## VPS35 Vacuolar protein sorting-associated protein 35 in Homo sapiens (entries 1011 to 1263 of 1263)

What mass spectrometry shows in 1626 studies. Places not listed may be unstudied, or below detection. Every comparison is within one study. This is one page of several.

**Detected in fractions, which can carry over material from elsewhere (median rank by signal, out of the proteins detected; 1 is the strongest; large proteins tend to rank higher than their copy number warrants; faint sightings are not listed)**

• placenta, extracellular matrix  no. 310 of 1100 (1 study)
• HIPEC cells, extracellular vesicles (Homo sapiens with Human betaherpesvirus 5)  no. 450 of 2300 (1 study)
• AGS cells, extracellular vesicles  no. 360 of 1400 (1 study)
• 16HBE14o- cells, microvesicles  no. 590 of 3800 (1 study)
• Huh7 cells, cytoplasm  no. 720 of 5700 (1 study)
• frontal cortex, high-speed pellet  no. 320 of 1100 (1 study)
• HEK293T cells, FUS droplets  no. 470 of 2400 (1 study)
• LAPC-4 cells, extracellular vesicles  no. 720 of 5600 (1 study)
• fibroblasts, mitochondria-enriched membranes  no. 540 of 3100 (1 study)
• SK-N-BE(2)-C cells, plasma membrane  no. 690 of 4900 (1 study)
• HBEC34-KT cells, culture medium  no. 710 of 5000 (1 study)
• HCT116 cells, nucleus  no. 640 of 4100 (2 studies, 550 to 740)
• appendix, lysosome-enriched fraction  no. 470 of 2100 (1 study)
• HEK293T cells, SEC61b-positive ER membrane vesicles  no. 420 of 1700 (1 study)
• KG-1a cells, SMA-resistant membranes  no. 520 of 2700 (1 study)
• Caco-2 cells, membranes  no. 520 of 2600 (1 study)
• MCF-7 cells, extracellular vesicles  no. 470 of 2100 (3 studies, 310 to 490)
• adipocytes, culture medium  no. 420 of 1600 (1 study)
• KE-37 cells, centrosomes  no. 590 of 3000 (1 study)
• HEK293T cells, culture medium  no. 430 of 1600 (1 study)
• NGP cells, plasma membrane  no. 810 of 5500 (1 study)
• amniotic fluid, extracellular vesicles  no. 700 of 4100 (2 studies, 640 to 770)
• AC16 cells, extracellular vesicles  no. 500 of 2000 (1 study)
• PANC-1 cells, culture medium  no. 590 of 2800 (1 study)
• HT-29 cells, culture medium  no. 520 of 2200 (1 study)
• LoVo cells, culture medium  no. 510 of 2100 (1 study)
• apoptotic bodies, extracellular vesicles  no. 530 of 2200 (1 study)
• Caco-2 cells, culture medium  no. 510 of 2100 (2 studies, 480 to 540)
• SH-SY5Y cells, plasma membrane  no. 770 of 4600 (1 study)
• U2OS cells, mitochondrial membranes  no. 680 of 3600 (1 study)
• AMO-1 cells, cell surface  no. 540 of 2200 (1 study)
• lung, soluble fraction  no. 550 of 2300 (1 study)
• aorta, whole extract  no. 520 of 2000 (1 study)
• brain microvessels, microvessels  no. 470 of 1600 (1 study)
• ASC52telo cells, extracellular vesicles  no. 710 of 3700 (1 study)
• metastatic melanoma tissue, extracellular vesicles  no. 910 of 6000 (1 study)
• MDA-MB-231 cells, extracellular vesicles  no. 540 of 2100 (2 studies, 500 to 570)
• primary NK cells, extracellular vesicles  no. 490 of 1700 (1 study)
• aorta, heparin cation exchange peak  no. 510 of 1900 (1 study)
• L363 cells, cell surface  no. 640 of 3000 (1 study)
• kidney organoids, extracellular matrix  no. 710 of 3500 (1 study)
• HCT116 cells, culture medium  no. 600 of 2400 (2 studies, 540 to 650)
• ARPE-19 cells, early endosomes  no. 620 of 2600 (1 study)
• Kelly cells, plasma membrane  no. 710 of 3400 (1 study)
• HEK293 cells, culture medium  no. 610 of 2500 (1 study)
• HPDE cells, culture medium  no. 550 of 2000 (1 study)
• MIA PaCa-2 cells, soluble fraction  no. 550 of 2000 (1 study)
• pancreatic ductal adenocarcinoma cells, secretome  no. 700 of 3100 (1 study)
• HEK293T cells, microsomes  no. 1000 of 6400 (1 study)
• RKO cells, culture medium  no. 590 of 2200 (1 study)
• HEK293F cells, cytosol  no. 680 of 2900 (1 study)
• brain, extracellular vesicles  no. 630 of 2400 (2 studies, 360 to 900)
• NBL-S cells, plasma membrane  no. 900 of 4800 (1 study)
• myotubes, culture medium  no. 650 of 2500 (1 study)
• PC-3 cells, membranes  no. 890 of 4600 (1 study)
• A549 cells, early endosomes (Homo sapiens with Influenza A virus)  no. 1100 of 7400 (1 study)
• IMR-5 cells, plasma membrane  no. 880 of 4500 (1 study)
• 16HBE14o- cells, microvesicles (Homo sapiens with Mycobacteroides abscessus)  no. 890 of 4500 (1 study)
• angular gyrus, sarkosyl-insoluble fraction  no. 1200 of 7500 (1 study)
• bronchial epithelial cells, mucus  no. 840 of 4000 (1 study)
• iPSC-derived astrocytes, culture medium  no. 770 of 3100 (1 study)
• COLO 205 cells, culture medium  no. 640 of 2200 (1 study)
• HCT116 cells, membranes  no. 760 of 3100 (2 studies, 680 to 860)
• neuroblastoma xenograft, plasma membrane  no. 900 of 4300 (1 study)
• nasal epithelial cells, mucus  no. 870 of 4000 (1 study)
• mesenchymal stromal cells, extracellular vesicles  no. 650 of 2200 (1 study)
• A549 cells, late endosomes (Homo sapiens with Influenza A virus)  no. 1200 of 7200 (1 study)
• glomerulus, cellular fraction  no. 670 of 2300 (1 study)
• virions (Zaire ebolavirus with Homo sapiens)  no. 820 of 3300 (1 study)
• HEK293 cells, nucleoplasm  no. 920 of 4000 (1 study)
• HEK293 cells, mitochondria  no. 1200 of 6900 (3 studies, 1000 to 1700)
• SW480 cells, culture medium  no. 890 of 3700 (2 studies, 580 to 1200)
• liver, low-speed pellet  no. 890 of 3600 (1 study)
• HEK293F cells, nucleus  no. 1100 of 5100 (1 study)
• iPSC-derived astrocytes, extracellular vesicles  no. 920 of 3600 (1 study)
• U2OS cells, mitochondria-enriched membranes  no. 970 of 3900 (1 study)
• SH-SY5Y cells, mitochondria  no. 850 of 3000 (1 study)
• hippocampus, RIPA buffer extract  no. 1000 of 4200 (1 study)
• NLF cells, plasma membrane  no. 1000 of 4300 (1 study)
• U2OS cells, nucleus  no. 880 of 3100 (1 study)
• iPSC-derived astrocytes, extracellular vesicles (Homo sapiens with JC polyomavirus)  no. 970 of 3600 (1 study)
• H1299 cells, nuclear inclusions  no. 940 of 3300 (1 study)
• PNT2 cells, membranes  no. 900 of 3000 (1 study)
• KBM-7 cells, chromatin  no. 940 of 3200 (1 study)
• NB-EBC1 cells, plasma membrane  no. 1200 of 5000 (1 study)
• fibroblasts, nucleus (Homo sapiens with Murine respirovirus)  no. 1500 of 6600 (1 study)
• fibroblasts, nucleus  no. 1500 of 6600 (1 study)
• IMR-90 cells, soluble fraction  no. 1800 of 7100 (1 study)
• glioblastoma cells, mitochondria-associated membranes  no. 2100 of 7500 (1 study)

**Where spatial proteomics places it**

• cytoplasm  MRC-5 cells, fibroblasts, HCT116 cells
• dense cytosol  MRC-5 cells, fibroblasts

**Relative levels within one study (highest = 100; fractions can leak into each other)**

• SUM185PE cells 100, MDA-MB-453 cells 80, HCC2157 cells 78, MDA-MB-231 cells 71, down to HCC1937 cells 51
• cortical neurons 100, neural progenitor cells 32, induced pluripotent stem cells 19
• foreskin fibroblasts 100, embryoid bodies 44, induced pluripotent stem cells 40
• foreskin fibroblasts 100, embryoid bodies 73, embryonic stem cells 57
• ACHN cells 100, ECRF24 cells 72, Caki-1 cells 68, A-498 cells 61, down to Caki-2 cells 39
• ME-1 cells 100, OCI-AML5 cells 93, MV4-11 cells 92, EOL-1 cells 87, down to MM6 cells 28
• TT cells 100, COR-L24 cells 74, KYSE-270 cells 58, SU.86.86 cells 43
• foreskin fibroblasts 100, 2102Ep cells 49, embryonic stem cells 35
• fractions of trophectoderm stem cells: extracellular vesicles 100, whole 89, nanovesicles 34
• adipocytes 100, white adipose tissue 53, stromal vascular fraction 43
• HLE cells 100, SNU-387 cells 95, HLF cells 86, PLC/PRF/5 cells 76, down to HuH-6 cells 37
• NCI-H1975 cells 100, NCI-H2030 cells 98, BLM cells 92, A431 cells 78, down to LPS141 cells 50
• AsPC-1 cells 100, MIA PaCa-2 cells 74, Panc 10.05 cells 57, PANC-1 cells 51, down to SW1990 cells 42
• HLE cells 100, SNU-387 cells 93, PH5CM-LTb1 cells 86, HLF cells 85, down to Huh-6 cells 37
• SK-OV-3 cells 100, JHOC-5 cells 80, ES-2 cells 68, OVSAHO cells 67, down to KURAMOCHI cells 36
• bone marrow reticulocytes 100, reticulocytes 2, red blood cells 1
• fractions of neural stem cells: cytosol 100, whole 77, nucleus 28
• fractions of aorta: anion exchange early peak 100, anion exchange late peak 84, whole extract 43
• fractions of aorta: anion exchange late peak 100, heparin cation exchange peak 51, whole extract 44

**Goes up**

• human bone marrow reticulocytes vs human circulating reticulocytes isolated from peripheral blood | bone marrow (immature) reticulocytes vs circulating reticulocytes | 39× (n=4)
• human Calu-3 cells | SARS-CoV-2 infection (24 h) vs mock | 1.6× (n=3)
• human cerebral organoids derived from stem cells | day 43 vs day 0 of differentiation | 1.4× (n=4)
• human cerebral organoids derived from stem cells | day 70 vs day 0 of differentiation | 1.8× (n=4)
• human cerebral organoids derived from stem cells | day 120 vs day 0 of differentiation | 1.8× (n=4)
• cortical neurons differentiated from human induced pluripotent stem cells vs neural progenitor cells differentiated from human induced pluripotent stem cells | neurons vs neural progenitor cells | 3.1× (n=6)
• 10-week cortical organoids differentiated from human induced pluripotent stem cells vs human induced pluripotent stem cells (UCLiOO017-A-1 line) | cortical organoids (IDMA medium) vs undifferentiated iPSCs | 3.3× (n=3)
• 10-week cortical organoids differentiated from human induced pluripotent stem cells vs human induced pluripotent stem cells (UCLiOO017-A-1 line) | cortical organoids (BrainPhys medium) vs undifferentiated iPSCs | 4× (n=3)
• embryoid bodies differentiated from human HS980 embryonic stem cells vs human HS980 embryonic stem cells | embryoid body differentiation vs undifferentiated stem cells | 1.5× (n=3)
• human HCC827 lung adenocarcinoma cells | gefitinib-resistant HCC827/GR vs parental HCC827 | 1.5× (n=3)
• extracellular vesicles from human HEK-293T cells | TSPAN3 overexpression vs CD63 overexpression | 1.5× (n=3)
• human HEK293T cells | cysteine-free medium vs complete medium (24 h) | 1.5× (n=4)
• human HEK293T cells | MG132 vs DMSO in cysteine-free medium | 2.6× (n=4)
• human HEK293T cells | MLN4924 vs DMSO in cysteine-free medium | 1.7× (n=4)
• human induced pluripotent stem cells undergoing hepatogenic differentiation | day 12 of hepatogenic differentiation vs day 0 undifferentiated | 2× (n=4)
• human induced pluripotent stem cells undergoing hepatogenic differentiation | day 12 of HC3X differentiation vs day 0 undifferentiated | 2× (n=4)
• human induced pluripotent stem cells undergoing hepatogenic differentiation | day 20 of HC3X differentiation vs day 0 undifferentiated | 1.7× (n=4)
• human hiPSC-derived Ngn2-induced neurons vs human hiPSCs | Ngn2-induced neurons (18 days) vs hiPSCs | 1.9× (n=2)
• H9 human embryonic stem cells differentiating into induced neurons by NGN2 induction | day 8 vs day 0 of neuronal differentiation | 1.4× (n=2)
• H9 human embryonic stem cells differentiating into induced neurons by NGN2 induction | day 10 vs day 0 of neuronal differentiation | 1.5× (n=2)
• H9 human embryonic stem cells differentiating into induced neurons by NGN2 induction | day 12 vs day 0 of neuronal differentiation | 1.6× (n=2)
• human iPSC-derived NGN2-induced glial-free excitatory neurons (igNeurons) differentiated from iPSCs | 9 days of differentiation vs undifferentiated iPSCs | 2.1× (n=3)
• human iPSC-derived NGN2-induced glial-free excitatory neurons (igNeurons) differentiated from iPSCs | day 40 neurons vs undifferentiated iPSCs | 4.1× (n=3)
• human iPSC-derived cells carrying doxycycline-inducible NGN2, cultured feeder-free | day 7 of neuronal induction vs undifferentiated iPSCs | 1.7× (n=3)
• human iPSC-derived cells carrying doxycycline-inducible NGN2, cultured feeder-free | day 14 of neuronal induction vs undifferentiated iPSCs | 1.8× (n=3)
• human iPSC-derived cardiomyocytes | day 60 vs day 5 of maturation, cTnC D65A mutant | 1.9× (n=3)
• human iPSC-derived endothelial cells vs human induced pluripotent stem cells | iPSC-derived endothelial cells (day 21) vs undifferentiated iPSCs | 2.1× (n=3)
• human induced pluripotent stem cells differentiated into keratinocytes in culture | day 17 of differentiation vs day 0 | 2.5× (n=5)
• human KOLF2.1J iPSCs differentiated into neurons in culture | day 10 of neuronal differentiation vs undifferentiated iPSCs | 2.1× (n=5)
• human KOLF2.1J iPSCs differentiated into neurons in culture | day 14 of neuronal differentiation vs undifferentiated iPSCs | 2.1× (n=5)
• human KOLF2.1J iPSCs differentiated into neurons in culture | day 21 of neuronal differentiation vs undifferentiated iPSCs | 2.5× (n=5)
• human KOLF2.1J iPSCs differentiated into neurons in culture | day 28 of neuronal differentiation vs undifferentiated iPSCs | 2.9× (n=5)
• human Ff-I01 iPSCs differentiated into hepatocyte-like cells in 2D culture | day 21 of differentiation vs day 0 iPSCs | 1.4× (n=3)
• human LUHMES cells differentiated towards neurons in culture | day 15 of differentiation vs day 0, wild type | 1.8× (n=3)
• membrane proteins from human lung adenocarcinoma cell lines | CL1-5 cell line vs CL1-0 cell line | 1.9× (n=3)
• human MDA-MB-231 breast cancer cells | palbociclib (7 days) vs DMSO, serum-free medium for the last 24 h | 1.3× (n=3)
• human iPSC-derived patterned motor neurons | differentiation time point 10 vs time point 1 | 2× (n=2)
• 3D neural stem cell spheroids derived from human SBAD2 iPSCs by neural induction vs human SBAD2 induced pluripotent stem cells | day 21 neural stem cells vs day 0 iPSCs | 1.7× (n=5)
• pancreatic cells differentiated in vitro from human embryonic stem cell line HUES8 | day 59 duct-like organoids vs day 13 pancreatic progenitors | 1.4× (n=3)
• single human PC3 prostate cancer cells | cisplatin-induced drug-resistant cells vs parental | 1.8× (n=72)
• culture supernatant of human THP-1 cells | TNF plus cycloheximide (24 h) vs before treatment | 1.9× (n=4)
• human WERI-RB1 retinoblastoma cells | etoposide-resistant WERI-ETOR vs parental WERI-RB1 | 1.5× (n=5)

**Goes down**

• human A1847 ovarian cancer cells | thalidomide-degrader-resistant vs parental | 1.7× (n=4)
• primary B cells isolated from human peripheral blood and cultured | EBV infection (4 days) vs uninfected | 1.3× (n=3)
• extracellular matrix purified from cultured human dermal fibroblasts with inducible shRNA, treated with sorbitol | doxycycline-induced anti-PRSS35 shRNA vs anti-PRSS35 shRNA without doxycycline (DMSO) | 2× (n=3)
• conditioned medium of human DiFi colorectal cancer cells | 3D bioreactor vs 2D plate culture, supermeres | 4.4× (n=3)
• human EW-1 Ewing sarcoma cells with doxycycline-inducible EWSR1-FLI1 shRNA | doxycycline-induced EWSR1-FLI1 knockdown vs untreated | 1.6× (n=3)
• frontal cortex tissue homogenates from human donors | cerebral amyloid angiopathy vs non-demented controls (Braak 0-3) | 2.1× (n=5)
• lysosomes purified from human HEK293T cells | LYSET knockout vs wild type | 1.7× (n=3)
• human induced pluripotent stem cells 201B7 vs human dermal fibroblasts HDF1388 in culture | iPSC 201B7 vs parental dermal fibroblasts | 2.1× (n=3)
• human Ff-I01 iPSCs differentiated into hepatocyte-like cells in 2D culture | day 7 of differentiation vs day 0 iPSCs | 1.8× (n=3)
• fresh-frozen tumour tissue from patients with liver or bile duct cancers | hepatocellular carcinoma vs intrahepatic cholangiocarcinoma on normal liver | 1.7× (n=6)
• WHO grade I meningioma tumour tissue from patients | formalin-fixed paraffin-embedded vs fresh frozen preservation | 1.5× (n=8)
• human MHH-ES-1 Ewing sarcoma cells with doxycycline-inducible EWSR1-FLI1 shRNA | doxycycline-induced EWSR1-FLI1 knockdown vs untreated | 1.8× (n=3)
• human SH-SY5Y neuroblastoma cells infected with Trypanosoma cruzi | ST8Sia2 siRNA silencing vs transfection reagent alone, both infected with T. cruzi | 1.7× (n=3)
• decalcified lumbar vertebral cancellous bone from human cadavers | osteoblastic vs osteolytic prostate cancer bone metastasis | 1.5× (n=14)

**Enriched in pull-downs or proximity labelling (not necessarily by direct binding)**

• glutathione-Sepharose pull-downs from human 293T cell lysate | GST-Spike tail (1237-1273) pull-down vs GST alone | 260× (n=3)
• glutathione-Sepharose pull-downs from human 293T cell lysate | GST-Spike distal tail (1255-1273) pull-down vs GST alone | 130× (n=3)
• anti-HA pull-downs from human A549 cells expressing HA-tagged viral proteins | HA-SARS-CoV-2 ORF3 pull-down vs control pull-down | 2.4× (n=4)
• anti-p62 immunoprecipitates from human A549 cells vs IgG control immunoprecipitates from human A549 cells | p62 pull-down vs IgG control, untreated cells | 3.2× (n=4)
• streptavidin pull-downs of biotinylated proteins from human cells expressing APEX constructs | APEX-KCNK3 pull-down vs YFP or empty-vector control | quantified only in APEX-KCNK3 (n=3)
• streptavidin pull-downs from human cells expressing miniTurbo-OPTN-GFP | biotin labeling vs no biotin, both after bafilomycin A1 pretreatment | 4.1× (n=4)
• streptavidin pull-downs of mitochondrial fractions from human cultured cells expressing TurboID (BF) fusions | ATP5A pull-down vs mitochondrial-targeted control, empty vector, DMSO | 2.1× (n=3)
• lysosome immunoprecipitates (LysoIP, HA-tagged) from patient-derived glioblastoma stem-like cells vs FLAG-tag control immunoprecipitates from patient-derived glioblastoma stem-like cells | HA lysosome IP vs FLAG control IP, both DMSO-treated | 4.3× (n=4)
• lysosome immunoprecipitates (LysoIP, HA-tagged) from patient-derived glioblastoma stem-like cells vs FLAG-tag control immunoprecipitates from patient-derived glioblastoma stem-like cells | HA lysosome IP vs FLAG control IP, both mepazine-treated | 4.9× (n=4)
• immunoprecipitates from DSP-crosslinked human HCT116 cells | anti-Protrudin immunoprecipitation vs no-antibody control | 4.2× (n=3)
• anti-HA pull-downs from human HEK293 cells | P44L HA-N-MYC pull-down vs control pull-down | quantified only in P44L N-MYC (n=2)
• streptavidin pull-downs of probe-labeled proteins from HEK293 cell lysate | 10 µM P4:30 probe vs DMSO without probe | 2.1× (n=4, technical repeats)
• streptavidin pull-downs of APEX2-biotinylated proteins from human HEK293 Flp-In cells | DOR-APEX2 pull-down vs cytoplasmic GFP-APEX2 pull-down, both with non-targeting siRNA | 3.8× (n=3)
• GFP-Trap pull-downs from nuclear-enriched extracts of human HEK293 Flp-In T-REx cells | eGFP-FAN1 pull-down vs parental cells without GFP-FAN1 | 6× (n=4)
• streptavidin pull-downs from human HEK293T cells transiently expressing BirA* fusion proteins | BirA*-CoREST1 pull-down vs BirA*-NLS | 2× (n=3)
• streptavidin pull-downs from human HEK293T cells transiently expressing BirA* fusion proteins | BirA*-PHF21A pull-down vs BirA*-NLS | 3.4× (n=3)
• human 293T cells expressing APEX2 alone or APEX2-tagged ER exit site components | APEX2-SEC12 vs APEX2 alone, in TECPR2 mutant cells | 3.1× (n=4)
• human 293T cells expressing APEX2 alone or APEX2-tagged ER exit site components | APEX2-SEC13 vs APEX2 alone, in TECPR2 mutant cells | 3.6× (n=4)
• human 293T cells expressing APEX2 alone or APEX2-tagged ER exit site components | APEX2-SEC16A vs APEX2 alone, in TECPR2 mutant cells | 2.4× (n=4)
• human 293T cells expressing APEX2 alone or APEX2-tagged ER exit site components | APEX2-SEC23B vs APEX2 alone, in TECPR2 mutant cells | 2.3× (n=4); this study has 2 more such comparisons
• anti-GFP pull-downs from human HEK293T cells transiently expressing split-Venus fragments | FAM134C homodimer pull-down vs Venus fragments alone | 7.5× (n=3)
• anti-FLAG pull-downs from human HEK293T cells transfected with FLAG-tagged YARS1 vs anti-FLAG pull-downs from human HEK293T cells transfected with FLAG tag only | FLAG-YARS1 pull-down vs FLAG tag alone | quantified only in FLAG-YARS1 (n=3)
• pull-downs of SFB-tagged proteins from human HEK293T cells | SFB-FAM134B pull-down vs SFB-empty pull-down, both with non-targeting siRNA | 3.7× (n=3)
• streptavidin pull-downs of APEX2-biotinylated proteins from human HEK293T cells | lysosomal APEX2 (LAMP1) vs cytosolic APEX2 (NES) | 3.4× (n=3)
• streptavidin pull-downs of APEX2-biotinylated proteins from human HEK293T cells | late endosome/lysosome APEX2 (LAMTOR1) vs cytosolic APEX2 (NES) | 2.3× (n=3)
• anti-HA pull-downs from human HEK293T AIFM1 knockout cells | AIFM1-HA pull-down vs mock | 2.3× (n=4)
• Strep-Tactin pull-downs from human HEK293T cells | AKAP2 pull-down vs empty vector pull-down | 10× (n=3)
• anti-FLAG pull-downs from human HEK293T cells expressing dCas9 and a CXCR4-targeting gRNA | MCP-HSF1-VIRF2 pull-down vs unfused MCP pull-down | 2.5× (n=4)
• anti-FLAG pull-downs from human HEK293T cells expressing dCas9 and a CXCR4-targeting gRNA | MCP-VIRF2-HSF1 pull-down vs unfused MCP pull-down | 2.2× (n=4)
• anti-FLAG pull-downs from human HEK293T cells expressing dCas9 and a CXCR4-targeting gRNA | MCP-MLLx3-HSF1 pull-down vs unfused MCP pull-down | 2.5× (n=4)
• anti-FLAG pull-downs from human HEK293T cells expressing dCas9 and a CXCR4-targeting gRNA | MCP-E1A-HSF1-MLLx3 pull-down vs unfused MCP pull-down | 2.4× (n=4)
• anti-GFP pull-downs from human MCF-7 cells expressing doxycycline-induced GFP-tagged proteins | GFP-GABARAPL2 pull-down vs GFP-3xFLAG alone | quantified only in GABARAPL2 (n=4)
• streptavidin pull-downs of biotinylated proteins from human MRC-5/hTERT lung fibroblasts expressing TurboID fusions | STAT1-TurboID vs TurboID-GFP, no IFN-α2 | 2.8× (n=3)
• anti-EVI1 immunoprecipitates from nuclear lysates of human MUTZ3 cells vs IgG control immunoprecipitates from nuclear lysates of human MUTZ3 cells | EVI1 IP vs IgG IP, in 4x PLASS control cells | quantified only in EVI1 IP PLASS (n=3)
• streptavidin pull-downs from patient-derived glioblastoma culture U3017MG | surface-biotinylated capture vs control capture, hypoxia | 7× (n=3)
• streptavidin pull-downs from patient-derived glioblastoma culture U3017MG | endocytosed biotinylated capture vs control capture, hypoxia | 8.3× (n=3)
• streptavidin pull-downs from human SH-SY5Y cells stably expressing myc-APEX2-CCNF | APEX2-CCNF biotinylation with biotin-phenol vs without biotin-phenol | 2.5× (n=3)
• anti-GFP nanobody pull-downs from nuclear extracts of human U2OS cells | YFP-PML pull-down vs wild-type control pull-down, both untreated | 2.7× (n=4)
• anti-GFP nanobody pull-downs from nuclear extracts of human U2OS cells | YFP-PML pull-down vs wild-type control pull-down, both treated with 1 uM arsenic for 2 h | 3.2× (n=4)

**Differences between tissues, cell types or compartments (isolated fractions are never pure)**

• Homo sapiens | embryonal carcinoma cells vs foreskin fibroblasts | 1.9× lower (n=3)
• Homo sapiens | primary adipocytes vs stromal vascular fraction | 2.3× higher (n=7)
• guanidine-HCl extracts of thoracic aortic aneurysm tissue from patients | anion exchange late peak vs protein extract | 2× higher (n=3)
• guanidine-HCl extracts of thoracic aortic aneurysm tissue from patients | anion exchange early peak vs protein extract | 2.2× higher (n=3)
• extracellular vesicles isolated by density gradient from postmortem brain tissue of individuals with Alzheimer's disease | density fraction 4 (endo-lysosomal-enriched EVs) vs fraction 1 (plasma membrane-enriched EVs) | 2.6× higher (n=8)
• extracellular vesicles isolated by density gradient from postmortem brain tissue of individuals with Alzheimer's disease | density fraction 8 vs fraction 1 | 3.6× higher (n=5)
• Homo sapiens CD4+ T cells | nucleus vs cytosol, resting cells | 3.9× lower (n=3)
• Homo sapiens CD4+ T cells | membrane/organelle fraction vs cytosol, resting cells | 2.4× lower (n=3)
• Homo sapiens cultured cells | nucleus vs cytoplasm in mock-infected cells | 5.4× lower (n=4)
• conditioned medium of human DiFi colorectal cancer cells | supermeres vs extracellular vesicle pellet, 3D culture | 3.1× lower (n=3)
• Homo sapiens | embryonic stem cells vs foreskin fibroblasts | 2.8× lower (n=3)
• Homo sapiens | fibroblasts vs embryonic stem cells | 1.9× higher (n=3)
• Homo sapiens | fibroblasts vs iPSCs | 2.5× higher (n=3)
• Homo sapiens | foreskin fibroblasts vs H9 embryonic stem cells | 1.7× higher (n=3)
• Homo sapiens | foreskin fibroblasts vs HS980 embryonic stem cells | 1.6× higher (n=3)
• Homo sapiens foreskin fibroblasts | nuclear vs cytoplasmic fraction, mock-infected | 8.2× lower (n=3)
• FFPE IDH-wild-type glioblastoma tissue sections | red HAVOC partition vs bulk section | 1.5× lower (n=3)
• Homo sapiens HEK293F cells | nuclear fraction vs cytoplasmic fraction | 1.9× lower (n=4)
• Homo sapiens | hepatic stellate cells vs hepatocytes | 2.3× higher (n=3)
• Homo sapiens | HLE cells vs PH5CH hepatocytes | 1.6× higher (n=3)
• Homo sapiens | HT-29 cells vs iPSCs | 1.4× higher (n=3)
• Homo sapiens | HUVECs vs iPSCs | 2× higher (n=3)
• Homo sapiens | hiPS cells vs HEK293 cells, both carrying inducible KRAB-dCas9 | 1.8× lower (n=3)
• Homo sapiens | KURAMOCHI vs OVSAHO cells | 1.8× lower (n=6)
• Homo sapiens | liver sinusoidal endothelial cells vs hepatocytes | 2× higher (n=3)
• Homo sapiens | monocytes vs CD8+ T cells | 2.3× higher (n=4)
• serum-free conditioned medium of human MRC5 lung fibroblasts | extracellular vesicle fraction vs soluble factor fraction | 3.2× lower (n=5)
• human neural stem cells | nucleus vs whole cell input | 2.3× lower (n=4)
• human neural stem cells | nucleus vs cytosol | 3.2× lower (n=4)
• Homo sapiens | SCC-25 cells vs HSC-6 cells | 2.3× higher (n=3)
• Homo sapiens | skull vs pelvis | 1.6× lower (n=15)
• human SW480 colorectal cancer cells | small membrane-bound remnants vs cell lysate | 2× higher (n=3)
• human SW620 colorectal cancer cells | large extracellular vesicles vs cell lysate | 1.6× higher (n=3)
• human SW620 colorectal cancer cells | small membrane-bound remnants vs cell lysate | 1.9× higher (n=3)
• laser-microdissected formalin-fixed post-mortem human brain tissue | white matter vs cortex in control brain | 1.7× lower (n=3)

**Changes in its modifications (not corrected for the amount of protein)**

• K31 acetylation (Q96QK1): human HAP1 cells | HDAC3 knockout with catalytically inactive HDAC3 vs wild type | 1.3× lower (n=3)
• K38 acetylation (Q96QK1): human HAP1 cells | HDAC3 knockout with catalytically inactive HDAC3 vs wild type | 1.5× lower (n=3)
• K515 acetylation (Q96QK1): human HAP1 cells | HDAC3 knockout with catalytically inactive HDAC3 vs wild type | 1.7× lower (n=3)
• K659 acetylation (Q96QK1): human HAP1 cells | HDAC3 knockout with catalytically inactive HDAC3 vs wild type | 1.4× lower (n=3)
• K662 acetylation (Q96QK1): human HAP1 cells | HDAC3 knockout with catalytically inactive HDAC3 vs wild type | 1.4× lower (n=3)
• K685 acetylation (Q96QK1): human HAP1 cells | HDAC3 knockout with catalytically inactive HDAC3 vs wild type | 1.5× lower (n=3)
• K701 acetylation (Q96QK1): human HAP1 cells | HDAC3 knockout with catalytically inactive HDAC3 vs wild type | 1.3× lower (n=3)
• S7 phosphorylation (Q96QK1): human A549-ACE2 cells | SARS-CoV-2 infection (24 h) vs mock | 3.3× higher (n=3)
• S7 phosphorylation (Q96QK1): human foreskin fibroblast HFF-1 cells | monkeypox virus infection (24 h) vs mock | 4.1× higher (n=5)
• S7 phosphorylation (Q96QK1): human OVCAR5 ovarian cancer cells | cisplatin for 24 h vs untreated, V5-CT45 cells | 1.8× higher (n=4)
• S7 phosphorylation (Q96QK1): human SW-480 colorectal adenocarcinoma cells | LB-100 (4 µM, 12 h) vs untreated | 1.6× higher (n=4)
• S786 phosphorylation (Q96QK1): human PANC-1 pancreatic carcinoma cells | vvDD-IL2 vaccinia virus infection vs mock | 1.4× higher (n=4)
• Y791 phosphotyrosine (Q96QK1): washed blood platelets from healthy adult volunteers | CRP-XL (10 µg/ml, 5 min) vs resting | 1.8× lower (n=5)